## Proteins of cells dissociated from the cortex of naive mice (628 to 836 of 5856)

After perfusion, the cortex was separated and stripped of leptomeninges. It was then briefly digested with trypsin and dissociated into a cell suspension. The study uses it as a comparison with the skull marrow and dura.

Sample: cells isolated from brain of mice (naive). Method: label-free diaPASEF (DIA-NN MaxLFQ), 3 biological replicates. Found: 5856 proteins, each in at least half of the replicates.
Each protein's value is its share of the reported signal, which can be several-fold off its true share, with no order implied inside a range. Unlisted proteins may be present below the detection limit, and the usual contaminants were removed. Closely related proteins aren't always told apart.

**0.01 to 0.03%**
Aars1 (Alanine--tRNA ligase, cytoplasmic); Acaa2 (3-ketoacyl-CoA thiolase, mitochondrial); Acsl6 (Long-chain-fatty-acid--CoA ligase 6); Adam23 (Disintegrin and metalloproteinase domain-containing protein 23); Add2 (Beta-adducin); Adgb (Androglobin); Ahcy (Adenosylhomocysteinase); Ahsa1 (Activator of 90 kDa heat shock protein ATPase homolog 1); Ak3 (GTP:AMP phosphotransferase AK3, mitochondrial); Ak4 (Adenylate kinase 4, mitochondrial); Akr1a1 (Aldo-keto reductase family 1 member A1); Aldh5a1 (Succinate-semialdehyde dehydrogenase, mitochondrial).
Aldoart2 (Fructose-bisphosphate aldolase); Ank3 (Ankyrin-3); Ap1g1 (AP-1 complex subunit gamma-1); Ap3b2 (AP-3 complex subunit beta-2); Arhgap1 (Rho GTPase-activating protein 1); Arpc5l (Actin-related protein 2/3 complex subunit 5-like protein); Atp1b3 (Sodium/potassium-transporting ATPase subunit beta-3); Atp2b3 (Calcium-transporting ATPase); Atp8a1 (Phospholipid-transporting ATPase IA); Bcan (Brevican core protein); Bphl (Serine hydrolase BPHL); Bsn (Protein bassoon).
Cadm4 (Cell adhesion molecule 4); Calb2 (Calretinin); Camk2d (Calcium/calmodulin-dependent protein kinase type II subunit delta); Cap2 (Adenylyl cyclase-associated protein 2); Cask (Peripheral plasma membrane protein CASK); Cct3 (T-complex protein 1 subunit gamma); Cct5 (T-complex protein 1 subunit epsilon); Cct6a (T-complex protein 1 subunit zeta); Cct7 (T-complex protein 1 subunit eta); Cct8 (T-complex protein 1 subunit theta); Cd200 (OX-2 membrane glycoprotein); Cgnl1 (Cingulin-like protein 1).
Cnksr3 (Connector enhancer of kinase suppressor of ras 3); Coro2b (Coronin-2B); Creld1 (Protein disulfide isomerase Creld1); Csnk2a1 (Casein kinase II subunit alpha); Csnk2b (Casein kinase II subunit beta); Cspg5 (Chondroitin sulfate proteoglycan 5); Ctnnb1 (Catenin beta-1); Ctsb (Cathepsin B); Dclk1 (Serine/threonine-protein kinase DCLK1); Ddah1 (N(G),N(G)-dimethylarginine dimethylaminohydrolase 1); Diras2 (GTP-binding protein Di-Ras2); Dlg2 (Disks large homolog 2).
Dmtn (Dematin); Dnaja1 (DnaJ homolog subfamily A member 1); Dnaja2 (DnaJ homolog subfamily A member 2); Dnajc6 (Auxilin); Dpp10 (Inactive dipeptidyl peptidase 10); Dpp6 (A-type potassium channel modulatory protein DPP6); Dync1li1 (Cytoplasmic dynein 1 light intermediate chain 1); Dynll2 (Dynein light chain 2, cytoplasmic); Eef1g (Elongation factor 1-gamma); Efhd1/Efhd2 (EF-hand domain-containing protein D1); Eif4a2 (Eukaryotic initiation factor 4A-II); Epb41l3 (Band 4.1-like protein 3).
Erc2 (ERC protein 2); Etfa (Electron transfer flavoprotein subunit alpha, mitochondrial); Ezr (Ezrin); Fasn (Fatty acid synthase); Fbxl2 (F-box/LRR-repeat protein 2); Fkbp2 (Peptidyl-prolyl cis-trans isomerase FKBP2); Flot2 (Flotillin-2); Fra10ac1 (Protein FRA10AC1 homolog); Gabbr2 (Gamma-aminobutyric acid type B receptor subunit 2); Gabra1 (Gamma-aminobutyric acid receptor subunit alpha-1); Gad1 (Glutamate decarboxylase 1); Ganab (Neutral alpha-glucosidase AB).
Gdap1l1 (Ganglioside-induced differentiation-associated protein 1-like 1); Gja1 (Gap junction alpha-1 protein); Gls2 (Glutaminase liver isoform, mitochondrial); Gna13 (Guanine nucleotide-binding protein subunit alpha-13); Gnai2 (Guanine nucleotide-binding protein G(i) subunit alpha-2); Gnaq (Guanine nucleotide-binding protein G(q) subunit alpha); Gnb3 (Guanine nucleotide-binding protein G(I)/G(S)/G(T) subunit beta-3); Gnb5 (Guanine nucleotide-binding protein subunit beta-5); Gng13 (Guanine nucleotide-binding protein G(I)/G(S)/G(O) subunit gamma-13); Gpd1 (Glycerol-3-phosphate dehydrogenase [NAD(+)], cytoplasmic); Gpr158 (Metabotropic glycine receptor); Gprin1 (G protein-regulated inducer of neurite outgrowth 1).
Gria2 (Glutamate receptor 2); Grin1 (Glutamate receptor ionotropic, NMDA 1); Hadh (Hydroxyacyl-coenzyme A dehydrogenase, mitochondrial); Hadha (Trifunctional enzyme subunit alpha, mitochondrial); Hkdc1 (Hexokinase HKDC1); Hnrnpa2b1 (Heterogeneous nuclear ribonucleoproteins A2/B1); Hnrnpu (Heterogeneous nuclear ribonucleoprotein U); Hpcal4 (Hippocalcin-like protein 4); Hras (GTPase HRas); Hsph1 (Heat shock protein 105 kDa); Iars2 (Isoleucine--tRNA ligase, mitochondrial); Itpka (Inositol-trisphosphate 3-kinase A).
Kcnab2 (Voltage-gated potassium channel subunit beta-2); Kif2a (Kinesin-like protein KIF2A); Kpnb1 (Importin subunit beta-1); Lama2 (Laminin subunit alpha-2); Lgals1 (Galectin-1); Lin7c (Protein lin-7 homolog C); Lmna (Prelamin-A/C); Lmnb1 (Lamin-B1); Lmnb2 (Lamin-B2); Macroh2a1 (Core histone macro-H2A.1); Mag (Myelin-associated glycoprotein); Map2k1 (Dual specificity mitogen-activated protein kinase kinase 1).
Mapre3 (Microtubule-associated protein RP/EB family member 3); Meioc (Meiosis-specific coiled-coil domain-containing protein MEIOC); Mpp2 (MAGUK p55 subfamily member 2); Mtpn (Myotrophin); Myh9 (Myosin-9); Napa (Alpha-soluble NSF attachment protein); Ncam2 (Neural cell adhesion molecule 2); Nckap1 (Nck-associated protein 1); Ncs1 (Neuronal calcium sensor 1); Ndrg3 (Protein NDRG3); Ndufa6 (NADH dehydrogenase [ubiquinone] 1 alpha subcomplex subunit 6); Nrxn1 (Neurexin-1).
Nsd1 (Histone-lysine N-methyltransferase, H3 lysine-36 specific); Nsfl1c (NSFL1 cofactor p47); Nutf2 (Nuclear transport factor 2); Ola1 (Obg-like ATPase 1); Opa3 (Optic atrophy 3 protein homolog); Oxr1 (Oxidation resistance protein 1); Padi4 (Protein-arginine deiminase type-4); Pcbp1 (Poly(rC)-binding protein 1); Pcmt1 (Protein-L-isoaspartate(D-aspartate) O-methyltransferase); Pcsk1n (ProSAAS); Pdxk (Pyridoxal kinase); Pfkl (ATP-dependent 6-phosphofructokinase, liver type).
Pgk2 (Phosphoglycerate kinase 2); Pgm1 (Phosphoglucomutase-1); Pgm2l1 (Glucose 1,6-bisphosphate synthase); Phf20l1 (PHD finger protein 20-like protein 1); Phgdh (D-3-phosphoglycerate dehydrogenase); Phyhipl (Phytanoyl-CoA hydroxylase-interacting protein-like); Pi4ka (Phosphatidylinositol 4-kinase alpha); Pitpna (Phosphatidylinositol transfer protein alpha isoform); Pld3 (5'-3' exonuclease PLD3); Por (NADPH--cytochrome P450 reductase); Ppa1 (Inorganic pyrophosphatase); Ppid (Peptidyl-prolyl cis-trans isomerase D).
Ppme1 (Protein phosphatase methylesterase 1); Ppp1cc (Serine/threonine-protein phosphatase PP1-gamma catalytic subunit); Ppp1r7 (Protein phosphatase 1 regulatory subunit 7); Psap (Prosaposin); Psat1 (Phosphoserine aminotransferase); Psma1 (Proteasome subunit alpha type-1); Psma2 (Proteasome subunit alpha type-2); Psma4 (Proteasome subunit alpha type-4); Psma5 (Proteasome subunit alpha type-5); Psmb1 (Proteasome subunit beta type-1); Ptges3 (Prostaglandin E synthase 3); Ptpa (Serine/threonine-protein phosphatase 2A activator).
Pura (Transcriptional activator protein Pur-alpha); Pvalb (Parvalbumin alpha); Pygm (Glycogen phosphorylase, muscle form); Rab18 (Ras-related protein Rab-18); Rab2a (Ras-related protein Rab-2A); Rab3b (Ras-related protein Rab-3B); Rab3c (Ras-related protein Rab-3C); Rad23b (UV excision repair protein RAD23 homolog B); Rap2b (Ras-related protein Rap-2b); Rasal1 (RasGAP-activating-like protein 1); Rilp (Rab-interacting lysosomal protein); Rpl10a (Large ribosomal subunit protein uL1).
Rpl26 (Large ribosomal subunit protein uL24); Rpl6 (Large ribosomal subunit protein eL6); Rps18 (Small ribosomal subunit protein uS13); Rps20 (Small ribosomal subunit protein uS10); Rps4x (Small ribosomal subunit protein eS4); Rps9 (Small ribosomal subunit protein uS4); Rufy3 (Protein RUFY3); S100b (Protein S100-B); Samm50 (Sorting and assembly machinery component 50 homolog); Sars1 (Serine--tRNA ligase, cytoplasmic); Scamp5 (Secretory carrier-associated membrane protein 5); Sdhc (Succinate dehydrogenase cytochrome b560 subunit, mitochondrial).
Septin6 (Septin-6); Sfxn5 (Sideroflexin-5); Sh3bgrl3 (SH3 domain-binding glutamic acid-rich-like protein 3); Shroom3 (Protein Shroom3); Sirt2 (NAD-dependent protein deacetylase sirtuin-2); Skp1 (S-phase kinase-associated protein 1); Slc30a3 (Probable proton-coupled zinc antiporter SLC30A3); Slc4a4 (Electrogenic sodium bicarbonate cotransporter 1); Slc8a2 (Sodium/calcium exchanger 2); Sri (Sorcin); Srrm2 (Serine/arginine repetitive matrix protein 2); Stx19 (Syntaxin-19).
Syn3 (Synapsin-3); Tcn2 (Transcobalamin-2); Timm13 (Mitochondrial import inner membrane translocase subunit Tim13); Tlr13 (Toll-like receptor 13); Tmem35a (Novel acetylcholine receptor chaperone); Tmx3 (Protein disulfide-isomerase TMX3); Tollip (Toll-interacting protein); Tom1l2 (TOM1-like protein 2); Tpt1 (Translationally-controlled tumor protein); Trappc3 (Trafficking protein particle complex subunit 3); Tst (Thiosulfate sulfurtransferase); Ttyh1 (Protein tweety homolog 1).
Tut4 (Terminal uridylyltransferase 4); Ubxn2b (UBX domain-containing protein 2B); Ugp2 (UTP--glucose-1-phosphate uridylyltransferase); Vamp2 (Vesicle-associated membrane protein 2); Ywhaq (14-3-3 protein theta).